== Caenorhabditis elegans 4-phosphopantetheine phosphatase (pnk-4) ==

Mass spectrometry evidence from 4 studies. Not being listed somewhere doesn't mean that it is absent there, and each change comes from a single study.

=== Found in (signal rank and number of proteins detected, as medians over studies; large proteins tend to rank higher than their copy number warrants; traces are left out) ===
- whole animal [no. 3500 of 5500 (2 studies, 3200 to 3800)]

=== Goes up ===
- added Sip1 vs no added chaperone — insoluble fraction of lysate from non-synchronized hsp-17 deletion Caenorhabditis elegans heated at 37 °C — 4× (n=4)

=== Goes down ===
- tif-1A RNAi vs control RNAi at adult day 12 — whole adult Caenorhabditis elegans worms fed E. coli HT115 — 2.9× (n=5)

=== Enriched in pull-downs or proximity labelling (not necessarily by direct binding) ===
- Sip1 pull-down vs pre-immune serum control, at 37 °C — antiserum co-immunoprecipitations from lysate of mixed-stage Caenorhabditis elegans worms — quantified only in Sip1 37 °C (n=3)
- Hsp16.2 pull-down vs pre-immune serum control, at 37 °C — antiserum co-immunoprecipitations from lysate of mixed-stage Caenorhabditis elegans worms — quantified only in Hsp16.2 37 °C (n=3)